Cytosolic iron-sulfur assembly component 2B (FAM96B), Gallus gallus [E1BWV0]

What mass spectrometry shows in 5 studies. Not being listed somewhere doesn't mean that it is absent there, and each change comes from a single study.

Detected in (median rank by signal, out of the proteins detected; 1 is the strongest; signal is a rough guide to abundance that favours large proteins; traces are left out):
midbrain; no. 1700 of 5800 (1 study)
DT40 cells; no. 1900 of 5100 (2 studies, 1600 to 2200)
liver; no. 3100 of 5300 (1 study)
brain; no. 3700 of 6300 (1 study)